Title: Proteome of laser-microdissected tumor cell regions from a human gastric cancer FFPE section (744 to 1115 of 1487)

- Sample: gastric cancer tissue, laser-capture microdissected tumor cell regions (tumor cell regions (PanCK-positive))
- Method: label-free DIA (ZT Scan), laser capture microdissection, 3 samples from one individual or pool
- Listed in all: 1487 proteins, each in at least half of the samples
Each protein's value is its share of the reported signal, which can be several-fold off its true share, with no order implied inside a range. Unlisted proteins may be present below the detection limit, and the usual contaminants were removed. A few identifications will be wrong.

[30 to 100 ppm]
{"gene": "ABHD11", "protein name": "sn-1-specific diacylglycerol lipase ABHD11"}
{"gene": "ACADM", "protein name": "Medium-chain specific acyl-CoA dehydrogenase, mitochondrial"}
{"gene": "ACAT2", "protein name": "Acetyl-CoA acetyltransferase, cytosolic"}
{"gene": "ACIN1", "protein name": "Apoptotic chromatin condensation inducer in the nucleus"}
{"gene": "ACO2", "protein name": "Aconitate hydratase, mitochondrial"}
{"gene": "ACSL1", "protein name": "Long-chain-fatty-acid--CoA ligase 1"}
{"gene": "ADAR", "protein name": "Double-stranded RNA-specific adenosine deaminase"}
{"gene": "ADD3", "protein name": "Gamma-adducin"}
{"gene": "ADH5", "protein name": "Alcohol dehydrogenase class-3"}
{"gene": "AKR1B1", "protein name": "Aldo-keto reductase family 1 member B1"}
{"gene": "ALAD", "protein name": "Delta-aminolevulinic acid dehydratase"}
{"gene": "ALDH18A1", "protein name": "Delta-1-pyrroline-5-carboxylate synthase"}
{"gene": "ALDH1B1", "protein name": "Aldehyde dehydrogenase X, mitochondrial"}
{"gene": "ALDOC", "protein name": "Fructose-bisphosphate aldolase C"}
{"gene": "ALYREF", "protein name": "THO complex subunit 4"}
{"gene": "ANP32B", "protein name": "Acidic leucine-rich nuclear phosphoprotein 32 family member B"}
{"gene": "ANP32E", "protein name": "Acidic leucine-rich nuclear phosphoprotein 32 family member E"}
{"gene": "ANXA9", "protein name": "Annexin A9"}
{"gene": "AOC3", "protein name": "Amine oxidase [copper-containing] 3"}
{"gene": "AP1B1", "protein name": "AP-1 complex subunit beta-1"}
{"gene": "AP1M2", "protein name": "AP-1 complex subunit mu-2"}
{"gene": "AP2A1", "protein name": "AP-2 complex subunit alpha-1"}
{"gene": "AP2A2", "protein name": "AP-2 complex subunit alpha-2"}
{"gene": "APCS", "protein name": "Serum amyloid P-component"}
{"gene": "APEH", "protein name": "Acylamino-acid-releasing enzyme"}
{"gene": "API5", "protein name": "Apoptosis inhibitor 5"}
{"gene": "APOA1", "protein name": "Apolipoprotein A-I"}
{"gene": "ARHGEF2", "protein name": "Rho guanine nucleotide exchange factor 2"}
{"gene": "ARPC5L", "protein name": "Actin-related protein 2/3 complex subunit 5-like protein"}
{"gene": "ATL3", "protein name": "Atlastin-3"}
{"gene": "ATP1A1", "protein name": "Sodium/potassium-transporting ATPase subunit alpha-1"}
{"gene": "ATP5F1D", "protein name": "ATP synthase F(1) complex subunit delta, mitochondrial"}
{"gene": "ATP5ME", "protein name": "ATP synthase F(0) complex subunit e, mitochondrial"}
{"gene": "ATP5MG", "protein name": "ATP synthase F(0) complex subunit g, mitochondrial"}
{"gene": "ATP5PB", "protein name": "ATP synthase peripheral stalk subunit b, mitochondrial"}
{"gene": "ATP5PD", "protein name": "ATP synthase peripheral stalk subunit d, mitochondrial"}
{"gene": "ATP6V1E1", "protein name": "V-type proton ATPase subunit E 1"}
{"gene": "B4GALT1", "protein name": "Beta-1,4-galactosyltransferase 1"}
{"gene": "BANF1", "protein name": "Barrier-to-autointegration factor"}
{"gene": "BCLAF1", "protein name": "Bcl-2-associated transcription factor 1"}
{"gene": "BLVRB", "protein name": "Flavin reductase (NADPH)"}
{"gene": "BPNT1", "protein name": "3'(2'),5'-bisphosphate nucleotidase 1"}
{"gene": "BROX", "protein name": "BRO1 domain-containing protein BROX"}
{"gene": "C1QBP", "protein name": "Complement component 1 Q subcomponent-binding protein, mitochondrial"}
{"gene": "C4A", "protein name": "Complement C4-A"}
{"gene": "CALD1", "protein name": "Caldesmon"}
{"gene": "CALR", "protein name": "Calreticulin"}
{"gene": "CAPNS1", "protein name": "Calpain small subunit 1"}
{"gene": "CAPNS2", "protein name": "Calpain small subunit 2"}
{"gene": "CAPZA1", "protein name": "F-actin-capping protein subunit alpha-1"}
{"gene": "CASP1", "protein name": "Caspase-1"}
{"gene": "CAST", "protein name": "Calpastatin"}
{"gene": "CCAR2", "protein name": "Cell cycle and apoptosis regulator protein 2"}
{"gene": "CD74", "protein name": "HLA class II histocompatibility antigen gamma chain"}
{"gene": "CDC37", "protein name": "Hsp90 co-chaperone Cdc37"}
{"gene": "CDC42", "protein name": "Cell division control protein 42 homolog"}
{"gene": "CEACAM8", "protein name": "Cell adhesion molecule CEACAM8"}
{"gene": "CKAP4", "protein name": "Cytoskeleton-associated protein 4"}
{"gene": "CLTB", "protein name": "Clathrin light chain B"}
{"gene": "CMPK1", "protein name": "UMP-CMP kinase"}
{"gene": "CNFN", "protein name": "Cornifelin"}
{"gene": "COL18A1", "protein name": "Collagen alpha-1(XVIII) chain"}
{"gene": "COL1A1", "protein name": "Collagen alpha-1(I) chain"}
{"gene": "COL6A2", "protein name": "Collagen alpha-2(VI) chain"}
{"gene": "COLGALT1", "protein name": "Procollagen galactosyltransferase 1"}
{"gene": "COMT", "protein name": "Catechol O-methyltransferase"}
{"gene": "COPE", "protein name": "Coatomer subunit epsilon"}
{"gene": "COPS3", "protein name": "COP9 signalosome complex subunit 3"}
{"gene": "CORO1C", "protein name": "Coronin-1C"}
{"gene": "COX6B1", "protein name": "Cytochrome c oxidase subunit 6B1"}
{"gene": "CPSF1", "protein name": "Cleavage and polyadenylation specificity factor subunit 1"}
{"gene": "CREG1", "protein name": "Protein CREG1"}
{"gene": "CTNNBL1", "protein name": "Beta-catenin-like protein 1"}
{"gene": "CTNND1", "protein name": "Catenin delta-1"}
{"gene": "CTSA", "protein name": "Lysosomal protective protein"}
{"gene": "CTSZ", "protein name": "Cathepsin Z"}
{"gene": "CYFIP1", "protein name": "Cytoplasmic FMR1-interacting protein 1"}
{"gene": "CYRIB", "protein name": "CYFIP-related Rac1 interactor B"}
{"gene": "DBN1", "protein name": "Drebrin"}
{"gene": "DDB1", "protein name": "DNA damage-binding protein 1"}
{"gene": "DDX21", "protein name": "Nucleolar RNA helicase 2"}
{"gene": "DDX46", "protein name": "Probable ATP-dependent RNA helicase DDX46"}
{"gene": "DIAPH1", "protein name": "Protein diaphanous homolog 1"}
{"gene": "DKC1", "protein name": "H/ACA ribonucleoprotein complex subunit DKC1"}
{"gene": "DLD", "protein name": "Dihydrolipoyl dehydrogenase, mitochondrial"}
{"gene": "DMBT1", "protein name": "Scavenger receptor cysteine-rich domain-containing protein DMBT1"}
{"gene": "DNAJB1", "protein name": "DnaJ homolog subfamily B member 1"}
{"gene": "DNAJC11", "protein name": "DnaJ homolog subfamily C member 11"}
{"gene": "DNPEP", "protein name": "Aspartyl aminopeptidase"}
{"gene": "DPYSL3", "protein name": "Dihydropyrimidinase-related protein 3"}
{"gene": "DYNC1I2", "protein name": "Cytoplasmic dynein 1 intermediate chain 2"}
{"gene": "DYNLRB2/DYNLRB1", "protein name": "Dynein light chain roadblock-type 2"}
{"gene": "EEF1E1", "protein name": "Eukaryotic translation elongation factor 1 epsilon-1"}
{"gene": "EFEMP1", "protein name": "EGF-containing fibulin-like extracellular matrix protein 1"}
{"gene": "EHHADH", "protein name": "Peroxisomal bifunctional enzyme"}
{"gene": "EIF2S2", "protein name": "Eukaryotic translation initiation factor 2 subunit 2"}
{"gene": "EIF2S3", "protein name": "Eukaryotic translation initiation factor 2 subunit 3"}
{"gene": "EIF3B", "protein name": "Eukaryotic translation initiation factor 3 subunit B"}
{"gene": "EIF3D", "protein name": "Eukaryotic translation initiation factor 3 subunit D"}
{"gene": "EIF3F", "protein name": "Eukaryotic translation initiation factor 3 subunit F"}
{"gene": "EIF3G", "protein name": "Eukaryotic translation initiation factor 3 subunit G"}
{"gene": "EIF3L", "protein name": "Eukaryotic translation initiation factor 3 subunit L"}
{"gene": "EIF5", "protein name": "Eukaryotic translation initiation factor 5"}
{"gene": "EIF6", "protein name": "Eukaryotic translation initiation factor 6"}
{"gene": "ELAVL1", "protein name": "ELAV-like protein 1"}
{"gene": "ELOB", "protein name": "Elongin-B"}
{"gene": "EMD", "protein name": "Emerin"}
{"gene": "EML2", "protein name": "Echinoderm microtubule-associated protein-like 2"}
{"gene": "ENSEMBL:ENSBTAP00000018574", "protein name": ""}
{"gene": "ERAP1", "protein name": "Endoplasmic reticulum aminopeptidase 1"}
{"gene": "ERH", "protein name": "Enhancer of rudimentary homolog"}
{"gene": "ERO1A", "protein name": "ERO1-like protein alpha"}
{"gene": "ERP29", "protein name": "Endoplasmic reticulum resident protein 29"}
{"gene": "ETFA", "protein name": "Electron transfer flavoprotein subunit alpha, mitochondrial"}
{"gene": "ETHE1", "protein name": "Persulfide dioxygenase ETHE1, mitochondrial"}
{"gene": "F11R", "protein name": "Junctional adhesion molecule A"}
{"gene": "FABP3", "protein name": "Fatty acid-binding protein, heart"}
{"gene": "FARSA", "protein name": "Phenylalanine--tRNA ligase alpha subunit"}
{"gene": "FAU", "protein name": "Ubiquitin-like FUBI-ribosomal protein eS30 fusion protein"}
{"gene": "FBL", "protein name": "rRNA 2'-O-methyltransferase fibrillarin"}
{"gene": "FBLN1", "protein name": "Fibulin-1"}
{"gene": "FBP1", "protein name": "Fructose-1,6-bisphosphatase 1"}
{"gene": "FKBP1A", "protein name": "Peptidyl-prolyl cis-trans isomerase FKBP1A"}
{"gene": "FKBP9", "protein name": "Peptidyl-prolyl cis-trans isomerase FKBP9"}
{"gene": "FLAD1", "protein name": "FAD synthase"}
{"gene": "FLOT1", "protein name": "Flotillin-1"}
{"gene": "FN3KRP", "protein name": "Ketosamine-3-kinase"}
{"gene": "FTH1", "protein name": "Ferritin heavy chain"}
{"gene": "FUS", "protein name": "RNA-binding protein FUS"}
{"gene": "G3BP1", "protein name": "Ras GTPase-activating protein-binding protein 1"}
{"gene": "GALK1", "protein name": "Galactokinase"}
{"gene": "GAR1", "protein name": "H/ACA ribonucleoprotein complex subunit 1"}
{"gene": "GART", "protein name": "Trifunctional purine biosynthetic protein adenosine-3"}
{"gene": "GBA1", "protein name": "Lysosomal acid glucosylceramidase"}
{"gene": "GCN1", "protein name": "Stalled ribosome sensor GCN1"}
{"gene": "GDI1", "protein name": "Rab GDP dissociation inhibitor alpha"}
{"gene": "GET3", "protein name": "ATPase GET3"}
{"gene": "GGCT", "protein name": "Gamma-glutamylcyclotransferase"}
{"gene": "GLG1", "protein name": "Golgi apparatus protein 1"}
{"gene": "GMFG", "protein name": "Glia maturation factor gamma"}
{"gene": "GNB1", "protein name": "Guanine nucleotide-binding protein G(I)/G(S)/G(T) subunit beta-1"}
{"gene": "GOLT1B", "protein name": "Vesicle transport protein GOT1B"}
{"gene": "GRHPR", "protein name": "Glyoxylate reductase/hydroxypyruvate reductase"}
{"gene": "GUSB", "protein name": "Beta-glucuronidase"}
{"gene": "H1-5", "protein name": "Histone H1.5"}
{"gene": "H2AZ1/H2AZ2", "protein name": "Histone H2A.Z"}
{"gene": "H2BC20P/H2BC19P", "protein name": "Putative histone H2B type 2-C"}
{"gene": "HADH", "protein name": "Hydroxyacyl-coenzyme A dehydrogenase, mitochondrial"}
{"gene": "HBA1", "protein name": "Hemoglobin subunit alpha"}
{"gene": "HDAC1/HDAC2", "protein name": "Histone deacetylase 1"}
{"gene": "HDGF", "protein name": "Hepatoma-derived growth factor"}
{"gene": "HEBP1", "protein name": "Heme-binding protein 1"}
{"gene": "HEXA", "protein name": "Beta-hexosaminidase subunit alpha"}
{"gene": "HINT2", "protein name": "Adenosine 5'-monophosphoramidase HINT2"}
{"gene": "HLA-C", "protein name": "HLA class I histocompatibility antigen, C alpha chain"}
{"gene": "HLA-DQB1", "protein name": "HLA class II histocompatibility antigen, DQ beta 1 chain"}
{"gene": "HMGA1", "protein name": "High mobility group protein HMG-I/HMG-Y"}
{"gene": "HNRNPD", "protein name": "Heterogeneous nuclear ribonucleoprotein D0"}
{"gene": "HNRNPUL2", "protein name": "Heterogeneous nuclear ribonucleoprotein U-like protein 2"}
{"gene": "HPX", "protein name": "Hemopexin"}
{"gene": "IGHG4", "protein name": "Immunoglobulin heavy constant gamma 4"}
{"gene": "IGHV3-9/IGHV3-43D", "protein name": "Immunoglobulin heavy variable 3-9"}
{"gene": "IGKV4-1", "protein name": "Immunoglobulin kappa variable 4-1"}
{"gene": "IGLV1-47", "protein name": "Immunoglobulin lambda variable 1-47"}
{"gene": "IMPA1", "protein name": "Inositol monophosphatase 1"}
{"gene": "IMPA2", "protein name": "Inositol monophosphatase 2"}
{"gene": "IST1", "protein name": "IST1 homolog"}
{"gene": "ITGA6", "protein name": "Integrin alpha-6"}
{"gene": "ITGAV", "protein name": "Integrin alpha-V"}
{"gene": "ITGB2", "protein name": "Integrin beta-2"}
{"gene": "IVD", "protein name": "Isovaleryl-CoA dehydrogenase, mitochondrial"}
{"gene": "KCTD14", "protein name": "BTB/POZ domain-containing protein KCTD14"}
{"gene": "KHDRBS1", "protein name": "KH domain-containing, RNA-binding, signal transduction-associated protein 1"}
{"gene": "LACTB2", "protein name": "Endoribonuclease LACTB2"}
{"gene": "LAMA4", "protein name": "Laminin subunit alpha-4"}
{"gene": "LAMA5", "protein name": "Laminin subunit alpha-5"}
{"gene": "LAMC1", "protein name": "Laminin subunit gamma-1"}
{"gene": "LAMTOR1", "protein name": "Ragulator complex protein LAMTOR1"}
{"gene": "LARS1", "protein name": "Leucine--tRNA ligase, cytoplasmic"}
{"gene": "LEMD2", "protein name": "LEM domain-containing protein 2"}
{"gene": "LGALS1", "protein name": "Galectin-1"}
{"gene": "LIMS1", "protein name": "LIM and senescent cell antigen-like-containing domain protein 1"}
{"gene": "LSM3", "protein name": "U6 snRNA-associated Sm-like protein LSm3"}
{"gene": "LTBP2", "protein name": "Latent-transforming growth factor beta-binding protein 2"}
{"gene": "LUM", "protein name": "Lumican"}
{"gene": "LYPLA1", "protein name": "Acyl-protein thioesterase 1"}
{"gene": "MAGOHB", "protein name": "Protein mago nashi homolog 2"}
{"gene": "MAPRE1", "protein name": "Microtubule-associated protein RP/EB family member 1"}
{"gene": "MAT2A", "protein name": "S-adenosylmethionine synthase isoform type-2"}
{"gene": "MAT2B", "protein name": "Methionine adenosyltransferase 2 subunit beta"}
{"gene": "MATR3", "protein name": "Matrin-3"}
{"gene": "MBNL1", "protein name": "Muscleblind-like protein 1"}
{"gene": "MCCC2", "protein name": "Methylcrotonoyl-CoA carboxylase beta chain, mitochondrial"}
{"gene": "MFSD10", "protein name": "Major facilitator superfamily domain-containing protein 10"}
{"gene": "MGST1", "protein name": "Microsomal glutathione S-transferase 1"}
{"gene": "MGST3", "protein name": "Glutathione S-transferase 3, mitochondrial"}
{"gene": "MNDA", "protein name": "Myeloid cell nuclear differentiation antigen"}
{"gene": "MOB1A", "protein name": "MOB kinase activator 1A"}
{"gene": "MOGS", "protein name": "Mannosyl-oligosaccharide glucosidase"}
{"gene": "MRPS23", "protein name": "Small ribosomal subunit protein mS23"}
{"gene": "MYL9", "protein name": "Myosin regulatory light polypeptide 9"}
{"gene": "MYO1B", "protein name": "Unconventional myosin-Ib"}
{"gene": "MYO1C", "protein name": "Unconventional myosin-Ic"}
{"gene": "MYO1D", "protein name": "Unconventional myosin-Id"}
{"gene": "MYO6", "protein name": "Unconventional myosin-VI"}
{"gene": "MYOF", "protein name": "Myoferlin"}
{"gene": "NADK2", "protein name": "NAD kinase 2, mitochondrial"}
{"gene": "NASP", "protein name": "Nuclear autoantigenic sperm protein"}
{"gene": "NCEH1", "protein name": "Neutral cholesterol ester hydrolase 1"}
{"gene": "NDUFB4", "protein name": "NADH dehydrogenase [ubiquinone] 1 beta subcomplex subunit 4"}
{"gene": "NDUFS1", "protein name": "NADH-ubiquinone oxidoreductase 75 kDa subunit, mitochondrial"}
{"gene": "NDUFS2", "protein name": "NADH dehydrogenase [ubiquinone] iron-sulfur protein 2, mitochondrial"}
{"gene": "NDUFS3", "protein name": "NADH dehydrogenase [ubiquinone] iron-sulfur protein 3, mitochondrial"}
{"gene": "NDUFV1", "protein name": "NADH dehydrogenase [ubiquinone] flavoprotein 1, mitochondrial"}
{"gene": "NHERF1", "protein name": "Na(+)/H(+) exchange regulatory cofactor NHE-RF1"}
{"gene": "NIBAN2", "protein name": "Protein Niban 2"}
{"gene": "NID2", "protein name": "Nidogen-2"}
{"gene": "NIPSNAP1", "protein name": "Protein NipSnap homolog 1"}
{"gene": "NIT2", "protein name": "Omega-amidase NIT2"}
{"gene": "NNMT", "protein name": "Nicotinamide N-methyltransferase"}
{"gene": "NNT", "protein name": "NAD(P) transhydrogenase, mitochondrial"}
{"gene": "NUCB1", "protein name": "Nucleobindin-1"}
{"gene": "NUDT21", "protein name": "Cleavage and polyadenylation specificity factor subunit 5"}
{"gene": "NUMA1", "protein name": "Nuclear mitotic apparatus protein 1"}
{"gene": "NUP155", "protein name": "Nuclear pore complex protein Nup155"}
{"gene": "NUP210", "protein name": "Nuclear pore membrane glycoprotein 210"}
{"gene": "OPA1", "protein name": "Dynamin-like GTPase OPA1, mitochondrial"}
{"gene": "OSTF1", "protein name": "Osteoclast-stimulating factor 1"}
{"gene": "OXSR1", "protein name": "Serine/threonine-protein kinase OSR1"}
{"gene": "PABPC4", "protein name": "Polyadenylate-binding protein 4"}
{"gene": "PAICS", "protein name": "Bifunctional phosphoribosylaminoimidazole carboxylase/phosphoribosylaminoimidazole succinocarboxamide synthetase"}
{"gene": "PCBP2", "protein name": "Poly(rC)-binding protein 2"}
{"gene": "PCOLCE", "protein name": "Procollagen C-endopeptidase enhancer 1"}
{"gene": "PDCD10", "protein name": "Programmed cell death protein 10"}
{"gene": "PDLIM1", "protein name": "PDZ and LIM domain protein 1"}
{"gene": "PDLIM5", "protein name": "PDZ and LIM domain protein 5"}
{"gene": "PDP1", "protein name": "[Pyruvate dehydrogenase [acetyl-transferring]]-phosphatase 1, mitochondrial"}
{"gene": "PEA15", "protein name": "Astrocytic phosphoprotein PEA-15"}
{"gene": "PEX11B", "protein name": "Peroxisomal membrane protein 11B"}
{"gene": "PFKP", "protein name": "ATP-dependent 6-phosphofructokinase, platelet type"}
{"gene": "PGLS", "protein name": "6-phosphogluconolactonase"}
{"gene": "PGM1", "protein name": "Phosphoglucomutase-1"}
{"gene": "PGRMC2", "protein name": "Membrane-associated progesterone receptor component 2"}
{"gene": "PICALM", "protein name": "Phosphatidylinositol-binding clathrin assembly protein"}
{"gene": "PKP3", "protein name": "Plakophilin-3"}
{"gene": "PLD3", "protein name": "5'-3' exonuclease PLD3"}
{"gene": "POSTN", "protein name": "Periostin"}
{"gene": "PRDX4", "protein name": "Peroxiredoxin-4"}
{"gene": "PRKCD", "protein name": "Protein kinase C delta type"}
{"gene": "PRKCSH", "protein name": "Glucosidase 2 subunit beta"}
{"gene": "PRPF19", "protein name": "Pre-mRNA-processing factor 19"}
{"gene": "PRPF8", "protein name": "Pre-mRNA-processing-splicing factor 8"}
{"gene": "PRPS1", "protein name": "Ribose-phosphate pyrophosphokinase 1"}
{"gene": "PRTN3", "protein name": "Myeloblastin"}
{"gene": "PSMA2", "protein name": "Proteasome subunit alpha type-2"}
{"gene": "PSMB10", "protein name": "Proteasome subunit beta type-10"}
{"gene": "PSMB7", "protein name": "Proteasome subunit beta type-7"}
{"gene": "PSMB9", "protein name": "Proteasome subunit beta type-9"}
{"gene": "PSMC1", "protein name": "26S proteasome regulatory subunit 4"}
{"gene": "PSMC2", "protein name": "26S proteasome regulatory subunit 7"}
{"gene": "PSMD1", "protein name": "26S proteasome non-ATPase regulatory subunit 1"}
{"gene": "PSMD12", "protein name": "26S proteasome non-ATPase regulatory subunit 12"}
{"gene": "PSMD13", "protein name": "26S proteasome non-ATPase regulatory subunit 13"}
{"gene": "PSMD3", "protein name": "26S proteasome non-ATPase regulatory subunit 3"}
{"gene": "PSMD4", "protein name": "26S proteasome non-ATPase regulatory subunit 4"}
{"gene": "PSMD6", "protein name": "26S proteasome non-ATPase regulatory subunit 6"}
{"gene": "PTDSS1", "protein name": "Phosphatidylserine synthase 1"}
{"gene": "PTGIS", "protein name": "Prostacyclin synthase"}
{"gene": "PTMA", "protein name": "Prothymosin alpha"}
{"gene": "Q1RMK2", "protein name": ""}
{"gene": "QSOX1", "protein name": "Sulfhydryl oxidase 1"}
{"gene": "RAB1B", "protein name": "Ras-related protein Rab-1B"}
{"gene": "RAB21", "protein name": "Ras-related protein Rab-21"}
{"gene": "RAB3GAP2", "protein name": "Rab3 GTPase-activating protein non-catalytic subunit"}
{"gene": "RAC2", "protein name": "Ras-related C3 botulinum toxin substrate 2"}
{"gene": "RALY", "protein name": "RNA-binding protein Raly"}
{"gene": "RBM14", "protein name": "RNA-binding protein 14"}
{"gene": "RCC2", "protein name": "Protein RCC2"}
{"gene": "RECQL", "protein name": "ATP-dependent DNA helicase Q1"}
{"gene": "RFTN1", "protein name": "Raftlin"}
{"gene": "RHOT2", "protein name": "Mitochondrial Rho GTPase 2"}
{"gene": "RPL10", "protein name": "Large ribosomal subunit protein uL16"}
{"gene": "RPL11", "protein name": "Large ribosomal subunit protein uL5"}
{"gene": "RPL12", "protein name": "Large ribosomal subunit protein uL11"}
{"gene": "RPL13A", "protein name": "Large ribosomal subunit protein uL13"}
{"gene": "RPL21", "protein name": "Large ribosomal subunit protein eL21"}
{"gene": "RPL24", "protein name": "Large ribosomal subunit protein eL24"}
{"gene": "RPL28", "protein name": "Large ribosomal subunit protein eL28"}
{"gene": "RPL29", "protein name": "Large ribosomal subunit protein eL29"}
{"gene": "RPL36", "protein name": "Large ribosomal subunit protein eL36"}
{"gene": "RPL36A", "protein name": "Large ribosomal subunit protein eL42"}
{"gene": "RPL4", "protein name": "Large ribosomal subunit protein uL4"}
{"gene": "RPLP2", "protein name": "Large ribosomal subunit protein P2"}
{"gene": "RPRD1B", "protein name": "Regulation of nuclear pre-mRNA domain-containing protein 1B"}
{"gene": "RPS12", "protein name": "Small ribosomal subunit protein eS12"}
{"gene": "RPS17", "protein name": "Small ribosomal subunit protein eS17"}
{"gene": "RPS21", "protein name": "Small ribosomal subunit protein eS21"}
{"gene": "RPS23", "protein name": "Small ribosomal subunit protein uS12"}
{"gene": "RPS28", "protein name": "Small ribosomal subunit protein eS28"}
{"gene": "RRAGA", "protein name": "Ras-related GTP-binding protein A"}
{"gene": "RUVBL1", "protein name": "RuvB-like 1"}
{"gene": "RUVBL2", "protein name": "RuvB-like 2"}
{"gene": "SAR1A", "protein name": "Small COPII coat GTPase SAR1A"}
{"gene": "SARNP", "protein name": "SAP domain-containing ribonucleoprotein"}
{"gene": "SART3", "protein name": "Spliceosome associated factor 3, U4/U6 recycling protein"}
{"gene": "SCIN", "protein name": "Scinderin"}
{"gene": "SCP2", "protein name": "Sterol carrier protein 2"}
{"gene": "SDHA", "protein name": "Succinate dehydrogenase [ubiquinone] flavoprotein subunit, mitochondrial"}
{"gene": "SEC23A", "protein name": "Protein transport protein Sec23A"}
{"gene": "SEC23B", "protein name": "Protein transport protein Sec23B"}
{"gene": "SEC24C", "protein name": "Protein transport protein Sec24C"}
{"gene": "SEPTIN2", "protein name": "Septin-2"}
{"gene": "SEPTIN9", "protein name": "Septin-9"}
{"gene": "SERPINB7", "protein name": "Serpin B7"}
{"gene": "SF1", "protein name": "Splicing factor 1"}
{"gene": "SF3B1", "protein name": "Splicing factor 3B subunit 1"}
{"gene": "SF3B2", "protein name": "Splicing factor 3B subunit 2"}
{"gene": "SFXN1", "protein name": "Sideroflexin-1"}
{"gene": "SMARCA5", "protein name": "SWI/SNF-related matrix-associated actin-dependent regulator of chromatin subfamily A member 5"}
{"gene": "SMC1A", "protein name": "Structural maintenance of chromosomes protein 1A"}
{"gene": "SNAP23", "protein name": "Synaptosomal-associated protein 23"}
{"gene": "SNRNP200", "protein name": "U5 small nuclear ribonucleoprotein 200 kDa helicase"}
{"gene": "SNRPD1", "protein name": "Small nuclear ribonucleoprotein Sm D1"}
{"gene": "SNRPE", "protein name": "Small nuclear ribonucleoprotein E"}
{"gene": "SNRPGP15/SNRPG", "protein name": "Putative small nuclear ribonucleoprotein G-like protein 15"}
{"gene": "SNX12", "protein name": "Sorting nexin-12"}
{"gene": "SOD1", "protein name": "Superoxide dismutase [Cu-Zn]"}
{"gene": "SRC", "protein name": "Proto-oncogene tyrosine-protein kinase Src"}
{"gene": "SRP68", "protein name": "Signal recognition particle subunit SRP68"}
{"gene": "SSR4", "protein name": "Translocon-associated protein subunit delta"}
{"gene": "ST13/ST13P5", "protein name": "Hsc70-interacting protein"}
{"gene": "STAT3", "protein name": "Signal transducer and activator of transcription 3"}
{"gene": "STAU1", "protein name": "Double-stranded RNA-binding protein Staufen homolog 1"}
{"gene": "SYNCRIP", "protein name": "Heterogeneous nuclear ribonucleoprotein Q"}
{"gene": "TAP1", "protein name": "Antigen peptide transporter 1"}
{"gene": "TARS1", "protein name": "Threonine--tRNA ligase 1, cytoplasmic"}
{"gene": "TBCA", "protein name": "Tubulin-specific chaperone A"}
{"gene": "THY1", "protein name": "Thy-1 membrane glycoprotein"}
{"gene": "TIA1/TIAL1", "protein name": "Cytotoxic granule associated RNA binding protein TIA1"}
{"gene": "TMED10", "protein name": "Transmembrane emp24 domain-containing protein 10"}
{"gene": "TMED2", "protein name": "Transmembrane emp24 domain-containing protein 2"}
{"gene": "TMX1", "protein name": "Thioredoxin-related transmembrane protein 1"}
{"gene": "TNPO2", "protein name": "Transportin-2"}
{"gene": "TNXB", "protein name": "Tenascin-X"}
{"gene": "TPD52L2", "protein name": "Tumor protein D54"}
{"gene": "TRA2B", "protein name": "Transformer-2 protein homolog beta"}
{"gene": "TRAPPC3", "protein name": "Trafficking protein particle complex subunit 3"}
{"gene": "TSN", "protein name": "Translin"}
{"gene": "TSPAN8", "protein name": "Tetraspanin-8"}
{"gene": "TUBB3", "protein name": "Tubulin beta-3 chain"}
{"gene": "TXNL1", "protein name": "Thioredoxin-like protein 1"}
{"gene": "UBAP2L", "protein name": "Ubiquitin-associated protein 2-like"}
{"gene": "UBE2D3", "protein name": "Ubiquitin-conjugating enzyme E2 D3"}
{"gene": "UBE2N", "protein name": "Ubiquitin-conjugating enzyme E2 N"}
{"gene": "UBR4", "protein name": "E3 ubiquitin-protein ligase UBR4"}
{"gene": "UFL1", "protein name": "E3 UFM1-protein ligase 1"}
{"gene": "UQCRFS1", "protein name": "Cytochrome b-c1 complex subunit Rieske, mitochondrial"}
{"gene": "UQCRQ", "protein name": "Cytochrome b-c1 complex subunit 8"}
{"gene": "USO1", "protein name": "General vesicular transport factor p115"}
{"gene": "USP5", "protein name": "Ubiquitin carboxyl-terminal hydrolase 5"}
{"gene": "VAPB", "protein name": "Vesicle-associated membrane protein-associated protein B/C"}
{"gene": "VARS1", "protein name": "Valine--tRNA ligase"}
{"gene": "VASP", "protein name": "Vasodilator-stimulated phosphoprotein"}
{"gene": "VCAN", "protein name": "Versican core protein"}
{"gene": "VPS26A", "protein name": "Vacuolar protein sorting-associated protein 26A"}
{"gene": "VTN", "protein name": "Vitronectin"}
{"gene": "WARS1", "protein name": "Tryptophan--tRNA ligase, cytoplasmic"}
{"gene": "YARS1", "protein name": "Tyrosine--tRNA ligase, cytoplasmic"}
{"gene": "YWHAG", "protein name": "14-3-3 protein gamma"}
{"gene": "YWHAH", "protein name": "14-3-3 protein eta"}
{"gene": "YWHAQ", "protein name": "14-3-3 protein theta"}
{"gene": "ZYX", "protein name": "Zyxin"}